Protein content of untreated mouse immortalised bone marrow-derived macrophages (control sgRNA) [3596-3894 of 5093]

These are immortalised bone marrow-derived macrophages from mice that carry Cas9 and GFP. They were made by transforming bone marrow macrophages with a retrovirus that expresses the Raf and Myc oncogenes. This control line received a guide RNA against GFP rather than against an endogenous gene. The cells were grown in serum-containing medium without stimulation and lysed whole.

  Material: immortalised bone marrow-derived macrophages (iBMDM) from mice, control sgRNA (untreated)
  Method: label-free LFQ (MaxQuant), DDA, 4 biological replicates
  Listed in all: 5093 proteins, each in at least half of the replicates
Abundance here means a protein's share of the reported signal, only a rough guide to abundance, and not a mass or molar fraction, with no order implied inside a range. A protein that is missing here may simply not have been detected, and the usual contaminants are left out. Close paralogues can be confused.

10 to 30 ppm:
{"gene": "Abhd16a", "name": "Phosphatidylserine lipase ABHD16A"}
{"gene": "Abraxas1", "name": "BRCA1-A complex subunit Abraxas 1"}
{"gene": "Abraxas2", "name": "BRISC complex subunit Abraxas 2"}
{"gene": "Actr8", "name": "Actin-related protein 8"}
{"gene": "Adat1", "name": "tRNA-specific adenosine deaminase 1"}
{"gene": "Adat3", "name": "Probable inactive tRNA-specific adenosine deaminase-like protein 3"}
{"gene": "Adck5", "name": "Uncharacterized aarF domain-containing protein kinase 5"}
{"gene": "Adprm", "name": "Manganese-dependent ADP-ribose/CDP-alcohol diphosphatase"}
{"gene": "Aldh3b1", "name": "Aldehyde dehydrogenase family 3 member B1"}
{"gene": "Ankrd44", "name": "Serine/threonine-protein phosphatase 6 regulatory ankyrin repeat subunit B"}
{"gene": "Ap3m1", "name": "AP-3 complex subunit mu-1"}
{"gene": "Apeh", "name": "Acylamino-acid-releasing enzyme"}
{"gene": "App", "name": "Amyloid-beta precursor protein"}
{"gene": "Appl1", "name": "DCC-interacting protein 13-alpha"}
{"gene": "Arfgef2", "name": "Brefeldin A-inhibited guanine nucleotide-exchange protein 2"}
{"gene": "Arid1b", "name": "AT-rich interactive domain-containing protein 1B"}
{"gene": "Ascc2", "name": "Activating signal cointegrator 1 complex subunit 2"}
{"gene": "Asf1a", "name": "Histone chaperone ASF1A"}
{"gene": "Atad2", "name": "ATPase family AAA domain-containing protein 2"}
{"gene": "Atxn3", "name": "Ataxin-3"}
{"gene": "Auh", "name": "Methylglutaconyl-CoA hydratase, mitochondrial"}
{"gene": "B4galt7", "name": "Beta-1,4-galactosyltransferase 7"}
{"gene": "Borcs6", "name": "BLOC-1-related complex subunit 6"}
{"gene": "Brat1", "name": "Integrator complex assembly factor BRAT1"}
{"gene": "Brf1", "name": "Transcription factor IIIB 90 kDa subunit"}
{"gene": "Bsdc1", "name": "BSD domain-containing protein 1"}
{"gene": "Bud13", "name": "BUD13 homolog"}
{"gene": "Camlg", "name": "Guided entry of tail-anchored proteins factor CAMLG"}
{"gene": "Camsap1", "name": "Calmodulin-regulated spectrin-associated protein 1"}
{"gene": "Cant1", "name": "Soluble calcium-activated nucleotidase 1"}
{"gene": "Card9", "name": "Caspase recruitment domain-containing protein 9"}
{"gene": "Cars2", "name": "Probable cysteine--tRNA ligase, mitochondrial"}
{"gene": "Casp1", "name": "Caspase-1"}
{"gene": "Ccdc86", "name": "Coiled-coil domain-containing protein 86"}
{"gene": "Cd2ap", "name": "CD2-associated protein"}
{"gene": "Cdc23", "name": "Cell division cycle protein 23 homolog"}
{"gene": "Cdc34", "name": "Ubiquitin-conjugating enzyme E2 R1"}
{"gene": "Cdk17", "name": "Cyclin-dependent kinase 17"}
{"gene": "Cenpb", "name": "Major centromere autoantigen B"}
{"gene": "Cep131", "name": "Centrosomal protein of 131 kDa"}
{"gene": "Chaf1a", "name": "Chromatin assembly factor 1 subunit A"}
{"gene": "Chek1", "name": "Serine/threonine-protein kinase Chk1"}
{"gene": "Chmp6", "name": "Charged multivesicular body protein 6"}
{"gene": "Chtop", "name": "Chromatin target of PRMT1 protein"}
{"gene": "Chuk", "name": "Inhibitor of nuclear factor kappa-B kinase subunit alpha"}
{"gene": "Cip2a", "name": "Protein CIP2A"}
{"gene": "Clasp1", "name": "CLIP-associating protein 1"}
{"gene": "Clasrp", "name": "CLK4-associating serine/arginine rich protein"}
{"gene": "Clcn3", "name": "H(+)/Cl(-) exchange transporter 3"}
{"gene": "Clpb", "name": "Mitochondrial disaggregase"}
{"gene": "Cnnm3", "name": "Metal transporter CNNM3"}
{"gene": "Cnot3", "name": "CCR4-NOT transcription complex subunit 3"}
{"gene": "Copg2", "name": "Coatomer subunit gamma-2"}
{"gene": "Coq6", "name": "Ubiquinone biosynthesis monooxygenase COQ6, mitochondrial"}
{"gene": "Cox7c", "name": "Cytochrome c oxidase subunit 7C, mitochondrial"}
{"gene": "Cpox", "name": "Oxygen-dependent coproporphyrinogen-III oxidase, mitochondrial"}
{"gene": "Crbn", "name": "Protein cereblon"}
{"gene": "Ctbs", "name": "Di-N-acetylchitobiase"}
{"gene": "Cux1", "name": "Homeobox protein cut-like 1"}
{"gene": "Dhrs13", "name": "Dehydrogenase/reductase SDR family member 13"}
{"gene": "Dhx8", "name": "ATP-dependent RNA helicase DHX8"}
{"gene": "Dip2b", "name": "Disco-interacting protein 2 homolog B"}
{"gene": "Dlg1", "name": "Disks large homolog 1"}
{"gene": "Dock4", "name": "Dedicator of cytokinesis protein 4"}
{"gene": "Dpp8", "name": "Dipeptidyl peptidase 8"}
{"gene": "Drap1", "name": "Dr1-associated corepressor"}
{"gene": "Dsn1", "name": "Kinetochore-associated protein DSN1 homolog"}
{"gene": "Dyrk1a", "name": "Dual specificity tyrosine-phosphorylation-regulated kinase 1A"}
{"gene": "Ears2", "name": "Nondiscriminating glutamyl-tRNA synthetase EARS2, mitochondrial"}
{"gene": "Ece1", "name": "Endothelin-converting enzyme 1"}
{"gene": "Edem3", "name": "ER degradation-enhancing alpha-mannosidase-like protein 3"}
{"gene": "Eefsec", "name": "Selenocysteine-specific elongation factor"}
{"gene": "Eif4g3", "name": "Eukaryotic translation initiation factor 4 gamma 3"}
{"gene": "Emc3", "name": "ER membrane protein complex subunit 3"}
{"gene": "Eny2", "name": "Transcription and mRNA export factor ENY2"}
{"gene": "Ep400", "name": "E1A-binding protein p400"}
{"gene": "Epm2aip1", "name": "EPM2A-interacting protein 1"}
{"gene": "Eps15", "name": "Epidermal growth factor receptor substrate 15"}
{"gene": "Etnk1", "name": "Ethanolamine kinase 1"}
{"gene": "Evi2b", "name": "Protein EVI2B"}
{"gene": "Evl", "name": "Ena/VASP-like protein"}
{"gene": "Exoc3", "name": "Exocyst complex component 3"}
{"gene": "Faap100", "name": "Fanconi anemia core complex-associated protein 100"}
{"gene": "Fam107b", "name": "Protein FAM107B"}
{"gene": "Fam118a", "name": "Protein FAM118A"}
{"gene": "Fam20b", "name": "Glycosaminoglycan xylosylkinase"}
{"gene": "Fam20c", "name": "Extracellular serine/threonine protein kinase FAM20C"}
{"gene": "Fam3a", "name": "Protein FAM3A"}
{"gene": "Fastkd5", "name": "FAST kinase domain-containing protein 5, mitochondrial"}
{"gene": "Fbxo5", "name": "F-box only protein 5"}
{"gene": "Ferry3", "name": "FERRY endosomal RAB5 effector complex subunit 3"}
{"gene": "Fgd2", "name": "FYVE, RhoGEF and PH domain-containing protein 2"}
{"gene": "Fgd6", "name": "FYVE, RhoGEF and PH domain-containing protein 6"}
{"gene": "Fis1", "name": "Mitochondrial fission 1 protein"}
{"gene": "Foxred1", "name": "FAD-dependent oxidoreductase domain-containing protein 1"}
{"gene": "Gabpb2", "name": "GA-binding protein subunit beta-2"}
{"gene": "Gatb", "name": "Glutamyl-tRNA(Gln) amidotransferase subunit B, mitochondrial"}
{"gene": "Gbp3", "name": "Guanylate-binding protein 3"}
{"gene": "Gcc1", "name": "GRIP and coiled-coil domain-containing protein 1"}
{"gene": "Gde1", "name": "Glycerophosphodiester phosphodiesterase 1"}
{"gene": "Gfm2", "name": "Ribosome-releasing factor 2, mitochondrial"}
{"gene": "Glrx2", "name": "Glutaredoxin-2, mitochondrial"}
{"gene": "Gnaq", "name": "Guanine nucleotide-binding protein G(q) subunit alpha"}
{"gene": "Gnl1", "name": "Guanine nucleotide-binding protein-like 1"}
{"gene": "Gnptab", "name": "N-acetylglucosamine-1-phosphotransferase subunits alpha/beta"}
{"gene": "Gps2", "name": "G protein pathway suppressor 2"}
{"gene": "Gramd1b", "name": "Protein Aster-B"}
{"gene": "Gtf2h2", "name": "General transcription factor IIH subunit 2"}
{"gene": "Haghl", "name": "Hydroxyacylglutathione hydrolase-like protein"}
{"gene": "Haus2", "name": "HAUS augmin-like complex subunit 2"}
{"gene": "Heatr5a", "name": "HEAT repeat-containing protein 5A"}
{"gene": "Helb", "name": "DNA helicase B"}
{"gene": "Herpud1", "name": "Homocysteine-responsive endoplasmic reticulum-resident ubiquitin-like domain member 1 protein"}
{"gene": "Hm13", "name": "Signal peptide peptidase"}
{"gene": "Hmmr", "name": "Hyaluronan mediated motility receptor"}
{"gene": "Hspa1a/Hspa1b", "name": "Heat shock 70 kDa protein 1A"}
{"gene": "Ibtk", "name": "Inhibitor of Bruton tyrosine kinase"}
{"gene": "Ikbkb", "name": "Inhibitor of nuclear factor kappa-B kinase subunit beta"}
{"gene": "Il16", "name": "Pro-interleukin-16"}
{"gene": "Inppl1", "name": "Phosphatidylinositol 3,4,5-trisphosphate 5-phosphatase 2"}
{"gene": "Insr", "name": "Insulin receptor"}
{"gene": "IntS13", "name": "Integrator complex subunit 13"}
{"gene": "Irf2bp1", "name": "Interferon regulatory factor 2-binding protein 1"}
{"gene": "Irf2bpl", "name": "Probable E3 ubiquitin-protein ligase IRF2BPL"}
{"gene": "Irgm2", "name": "Immunity-related GTPase family M protein 2"}
{"gene": "Isg20l2", "name": "Interferon-stimulated 20 kDa exonuclease-like 2"}
{"gene": "Itch", "name": "E3 ubiquitin-protein ligase Itchy"}
{"gene": "Itfg1", "name": "T-cell immunomodulatory protein"}
{"gene": "Itgav", "name": "Integrin alpha-V"}
{"gene": "Itprid2", "name": "Protein ITPRID2"}
{"gene": "Kdm2a", "name": "Lysine-specific demethylase 2A"}
{"gene": "Kdm3b", "name": "Lysine-specific demethylase 3B"}
{"gene": "Kif22", "name": "Kinesin-like protein KIF22"}
{"gene": "Kif4", "name": "Chromosome-associated kinesin KIF4"}
{"gene": "Klhl6", "name": "Kelch-like protein 6"}
{"gene": "Lars2", "name": "Probable leucine--tRNA ligase, mitochondrial"}
{"gene": "Letmd1", "name": "LETM1 domain-containing protein 1"}
{"gene": "Lrrc25", "name": "Leucine-rich repeat-containing protein 25"}
{"gene": "Lrrc41", "name": "Leucine-rich repeat-containing protein 41"}
{"gene": "LRWD1", "name": "Leucine-rich repeat and WD repeat-containing protein 1"}
{"gene": "Lsm1", "name": "U6 snRNA-associated Sm-like protein LSm1"}
{"gene": "Mak16", "name": "Protein MAK16 homolog"}
{"gene": "Malsu1", "name": "Mitochondrial assembly of ribosomal large subunit protein 1"}
{"gene": "Man2c1", "name": "Alpha-mannosidase 2C1"}
{"gene": "Map2k4", "name": "Dual specificity mitogen-activated protein kinase kinase 4"}
{"gene": "Map3k20", "name": "Mitogen-activated protein kinase kinase kinase 20"}
{"gene": "Map7d1", "name": "MAP7 domain-containing protein 1"}
{"gene": "Mbd1", "name": "Methyl-CpG-binding domain protein 1"}
{"gene": "Mbnl3", "name": "Muscleblind-like protein 3"}
{"gene": "Mcl1", "name": "Induced myeloid leukemia cell differentiation protein Mcl-1 homolog"}
{"gene": "Med31", "name": "Mediator of RNA polymerase II transcription subunit 31"}
{"gene": "Mfsd1", "name": "Lysosomal dipeptide transporter MFSD1"}
{"gene": "Micu1", "name": "Calcium uptake protein 1, mitochondrial"}
{"gene": "Micu2", "name": "Calcium uptake protein 2, mitochondrial"}
{"gene": "Mief1", "name": "Mitochondrial dynamics protein MID51"}
{"gene": "Mlf2", "name": "Myeloid leukemia factor 2"}
{"gene": "Mlst8", "name": "Target of rapamycin complex subunit LST8"}
{"gene": "Mmp13", "name": "Collagenase 3"}
{"gene": "Mrpl10", "name": "Large ribosomal subunit protein uL10m"}
{"gene": "Mrpl11", "name": "Large ribosomal subunit protein uL11m"}
{"gene": "Mrpl18", "name": "Large ribosomal subunit protein uL18m"}
{"gene": "Mrpl40", "name": "Large ribosomal subunit protein mL40"}
{"gene": "Mrpl48", "name": "Large ribosomal subunit protein mL48"}
{"gene": "Mrpl57", "name": "Large ribosomal subunit protein mL63"}
{"gene": "Mrps23", "name": "Small ribosomal subunit protein mS23"}
{"gene": "Mtif2", "name": "Translation initiation factor IF-2, mitochondrial"}
{"gene": "Mtnd4", "name": "NADH-ubiquinone oxidoreductase chain 4"}
{"gene": "Naip2", "name": "Baculoviral IAP repeat-containing protein 1b"}
{"gene": "Napsa", "name": "Napsin-A"}
{"gene": "Ncaph2", "name": "Condensin-2 complex subunit H2"}
{"gene": "Ndufa2", "name": "NADH dehydrogenase [ubiquinone] 1 alpha subcomplex subunit 2"}
{"gene": "Ndufa7", "name": "NADH dehydrogenase [ubiquinone] 1 alpha subcomplex subunit 7"}
{"gene": "Ndufb6", "name": "NADH dehydrogenase [ubiquinone] 1 beta subcomplex subunit 6"}
{"gene": "Nek6", "name": "Serine/threonine-protein kinase Nek6"}
{"gene": "Neu1", "name": "Sialidase-1"}
{"gene": "Nhlrc3", "name": "NHL repeat-containing protein 3"}
{"gene": "Nmi", "name": "N-myc-interactor"}
{"gene": "Nsd3", "name": "Histone-lysine N-methyltransferase NSD3"}
{"gene": "Nsmce3", "name": "Non-structural maintenance of chromosomes element 3 homolog"}
{"gene": "Nsrp1", "name": "Nuclear speckle splicing regulatory protein 1"}
{"gene": "Nup58", "name": "Nucleoporin p58/p45"}
{"gene": "Odr4", "name": "Protein odr-4 homolog"}
{"gene": "Osgep", "name": "tRNA N6-adenosine threonylcarbamoyltransferase"}
{"gene": "Otulin", "name": "Ubiquitin thioesterase otulin"}
{"gene": "Oxr1", "name": "Oxidation resistance protein 1"}
{"gene": "Pacs1", "name": "Phosphofurin acidic cluster sorting protein 1"}
{"gene": "Pak1", "name": "Serine/threonine-protein kinase PAK 1"}
{"gene": "Pask", "name": "PAS domain-containing serine/threonine-protein kinase"}
{"gene": "Pcca", "name": "Propionyl-CoA carboxylase alpha chain, mitochondrial"}
{"gene": "Pclaf", "name": "PCNA-associated factor"}
{"gene": "Pde12", "name": "2',5'-phosphodiesterase 12"}
{"gene": "Piezo1", "name": "Piezo-type mechanosensitive ion channel component 1"}
{"gene": "Pik3c3", "name": "Phosphatidylinositol 3-kinase catalytic subunit type 3"}
{"gene": "Pik3r2", "name": "Phosphatidylinositol 3-kinase regulatory subunit beta"}
{"gene": "Pinx1", "name": "PIN2/TERF1-interacting telomerase inhibitor 1"}
{"gene": "Plxdc2", "name": "Plexin domain-containing protein 2"}
{"gene": "Pola1", "name": "DNA polymerase alpha catalytic subunit"}
{"gene": "Polb", "name": "DNA polymerase beta"}
{"gene": "Pold2", "name": "DNA polymerase delta subunit 2"}
{"gene": "Ppih", "name": "Peptidyl-prolyl cis-trans isomerase H"}
{"gene": "Ppox", "name": "Protoporphyrinogen oxidase"}
{"gene": "Ppp1r10", "name": "Serine/threonine-protein phosphatase 1 regulatory subunit 10"}
{"gene": "Ppwd1", "name": "Peptidylprolyl isomerase domain and WD repeat-containing protein 1"}
{"gene": "Prc1", "name": "Protein regulator of cytokinesis 1"}
{"gene": "Prorp", "name": "Mitochondrial ribonuclease P catalytic subunit"}
{"gene": "Prorsd1", "name": "Prolyl-tRNA synthetase associated domain-containing protein 1"}
{"gene": "Prpsap1", "name": "Phosphoribosyl pyrophosphate synthase-associated protein 1"}
{"gene": "Psme4", "name": "Proteasome activator complex subunit 4"}
{"gene": "Pusl1", "name": "tRNA pseudouridine synthase-like 1"}
{"gene": "Q9CQ90", "name": "Uncharacterized protein C9orf85 homolog"}
{"gene": "Q9D7E4", "name": "UPF0449 protein C19orf25 homolog"}
{"gene": "Rabepk", "name": "Rab9 effector protein with kelch motifs"}
{"gene": "Rad18", "name": "E3 ubiquitin-protein ligase RAD18"}
{"gene": "Radx", "name": "RPA-related protein RADX"}
{"gene": "Ralbp1", "name": "RalA-binding protein 1"}
{"gene": "Raly", "name": "RNA-binding protein Raly"}
{"gene": "Ramac", "name": "RNA guanine-N7 methyltransferase activating subunit"}
{"gene": "Ranbp10", "name": "Ran-binding protein 10"}
{"gene": "Rasal1", "name": "RasGAP-activating-like protein 1"}
{"gene": "Rbbp6", "name": "E3 ubiquitin-protein ligase RBBP6"}
{"gene": "Rcl1", "name": "RNA 3'-terminal phosphate cyclase-like protein"}
{"gene": "Rin2", "name": "Ras and Rab interactor 2"}
{"gene": "Rpa3", "name": "Replication protein A 14 kDa subunit"}
{"gene": "Rps6ka5", "name": "Ribosomal protein S6 kinase alpha-5"}
{"gene": "Rtf1", "name": "RNA polymerase-associated protein RTF1 homolog"}
{"gene": "Sacs", "name": "Sacsin"}
{"gene": "Saraf", "name": "Store-operated calcium entry-associated regulatory factor"}
{"gene": "Sbno2", "name": "Protein strawberry notch homolog 2"}
{"gene": "Scarb2", "name": "Lysosome membrane protein 2"}
{"gene": "Sco1", "name": "Protein SCO1 homolog, mitochondrial"}
{"gene": "Sdf4", "name": "45 kDa calcium-binding protein"}
{"gene": "Sec24a", "name": "Protein transport protein Sec24A"}
{"gene": "Setd2", "name": "Histone-lysine N-methyltransferase SETD2"}
{"gene": "Sfxn2", "name": "Sideroflexin-2"}
{"gene": "Shcbp1", "name": "SHC SH2 domain-binding protein 1"}
{"gene": "Shfl", "name": "Shiftless antiviral inhibitor of ribosomal frameshifting protein homolog"}
{"gene": "Ska1", "name": "SKA complex subunit 1"}
{"gene": "Slc25a22", "name": "Mitochondrial glutamate carrier 1"}
{"gene": "Slc30a5", "name": "Proton-coupled zinc antiporter SLC30A5"}
{"gene": "Smad1/Smad9", "name": "Mothers against decapentaplegic homolog 1"}
{"gene": "Smap1", "name": "Stromal membrane-associated protein 1"}
{"gene": "Smc6", "name": "Structural maintenance of chromosomes protein 6"}
{"gene": "Smg1", "name": "Serine/threonine-protein kinase SMG1"}
{"gene": "Spg11", "name": "Spatacsin"}
{"gene": "Sphk2", "name": "Sphingosine kinase 2"}
{"gene": "Srek1", "name": "Splicing regulatory glutamine/lysine-rich protein 1"}
{"gene": "Stat5a", "name": "Signal transducer and activator of transcription 5A"}
{"gene": "Stim1", "name": "Stromal interaction molecule 1"}
{"gene": "Stk24", "name": "Serine/threonine-protein kinase 24"}
{"gene": "Stk38l", "name": "Serine/threonine-protein kinase 38-like"}
{"gene": "Stx17", "name": "Syntaxin-17"}
{"gene": "Supv3l1", "name": "ATP-dependent RNA helicase SUPV3L1, mitochondrial"}
{"gene": "Synj1", "name": "Synaptojanin-1"}
{"gene": "Tacc1", "name": "Transforming acidic coiled-coil-containing protein 1"}
{"gene": "Taok1", "name": "Serine/threonine-protein kinase TAO1"}
{"gene": "Tap1", "name": "Antigen peptide transporter 1"}
{"gene": "Tbl1x", "name": "F-box-like/WD repeat-containing protein TBL1X"}
{"gene": "Tcf3", "name": "Transcription factor E2-alpha"}
{"gene": "Tdp1", "name": "Tyrosyl-DNA phosphodiesterase 1"}
{"gene": "Terf2", "name": "Telomeric repeat-binding factor 2"}
{"gene": "Tfe3", "name": "Transcription factor E3"}
{"gene": "Tgs1", "name": "Trimethylguanosine synthase"}
{"gene": "Timm10b", "name": "Mitochondrial import inner membrane translocase subunit Tim10 B"}
{"gene": "Timm17a", "name": "Mitochondrial import inner membrane translocase subunit Tim17-A"}
{"gene": "Tle3", "name": "Transducin-like enhancer protein 3"}
{"gene": "Tm9sf4", "name": "Transmembrane 9 superfamily member 4"}
{"gene": "Tmem192", "name": "Transmembrane protein 192"}
{"gene": "Tmem201", "name": "Transmembrane protein 201"}
{"gene": "Tmtc3", "name": "Protein O-mannosyl-transferase TMTC3"}
{"gene": "Tom1", "name": "Target of Myb1 membrane trafficking protein"}
{"gene": "Tomm6", "name": "Mitochondrial import receptor subunit TOM6 homolog"}
{"gene": "Top3b", "name": "DNA topoisomerase 3-beta-1"}
{"gene": "Tp53rkb", "name": "EKC/KEOPS complex subunit Tp53rkb"}
{"gene": "Trabd", "name": "TraB domain-containing protein"}
{"gene": "Trappc11", "name": "Trafficking protein particle complex subunit 11"}
{"gene": "Trim56", "name": "E3 ubiquitin-protein ligase TRIM56"}
{"gene": "Trio", "name": "Triple functional domain protein"}
{"gene": "Triobp", "name": "TRIO and F-actin-binding protein"}
{"gene": "Trrap", "name": "Transformation/transcription domain-associated protein"}
{"gene": "Urm1", "name": "Ubiquitin-related modifier 1"}
{"gene": "Usp22/Usp27x", "name": "Ubiquitin carboxyl-terminal hydrolase 22"}
{"gene": "Usp3", "name": "Ubiquitin carboxyl-terminal hydrolase 3"}
{"gene": "Usp36", "name": "Ubiquitin carboxyl-terminal hydrolase 36"}
{"gene": "Usp47", "name": "Ubiquitin carboxyl-terminal hydrolase 47"}
{"gene": "Vps25", "name": "Vacuolar protein-sorting-associated protein 25"}
{"gene": "Vps35l", "name": "VPS35 endosomal protein-sorting factor-like"}
{"gene": "Vps36", "name": "Vacuolar protein-sorting-associated protein 36"}
{"gene": "Vps39", "name": "Vam6/Vps39-like protein"}
{"gene": "Vsir", "name": "V-type immunoglobulin domain-containing suppressor of T-cell activation"}
{"gene": "Wdr45b", "name": "WD repeat domain phosphoinositide-interacting protein 3"}
{"gene": "Wdr48", "name": "WD repeat-containing protein 48"}
{"gene": "Wdr82", "name": "WD repeat-containing protein 82"}
{"gene": "Yrdc", "name": "Threonylcarbamoyl-AMP synthase"}
{"gene": "Zbtb11", "name": "Zinc finger and BTB domain-containing protein 11"}
{"gene": "Zeb2", "name": "Zinc finger E-box-binding homeobox 2"}
{"gene": "Zmym2", "name": "Zinc finger MYM-type protein 2"}
{"gene": "Znf131", "name": "Zinc finger protein 131"}
{"gene": "Znf143", "name": "Zinc finger protein 143"}
{"gene": "Znf574", "name": "Zinc finger protein 574"}